# PP_4556 (SnoaL-like domain-containing protein) in Pseudomonas putida

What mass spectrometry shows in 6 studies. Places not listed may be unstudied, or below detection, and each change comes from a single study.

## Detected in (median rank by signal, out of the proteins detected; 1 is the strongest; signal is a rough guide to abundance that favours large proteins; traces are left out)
cultured cells	rank 1700 of 2600 (3 studies, 970 to 2000)

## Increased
p-coumarate added to D-alanine and L-malate vs D-alanine and L-malate alone [engineered Pseudomonas putida KT2440 strain grown in M9 minimal medium]: quantified only in pCA + ala + mal (n=3)
24 h vs 8 h in deepwell plates [Pseudomonas putida KT2440 engineered strain 2595]: quantified only in deepwell 24 h (n=3)
acetate vs glucose as sole carbon source [rhamnolipid-producing Pseudomonas putida JAG1 (KT2440 derivative) cells grown in M9 mineral medium]: 1.9-fold (n=5)

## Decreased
0.5 uM PQQ vs DMSO, start-phase culture [Pseudomonas putida KT2440 cells]: 3.1-fold (n=4)
50 uM PQQ vs DMSO, start-phase culture [Pseudomonas putida KT2440 cells]: 1.7-fold (n=4)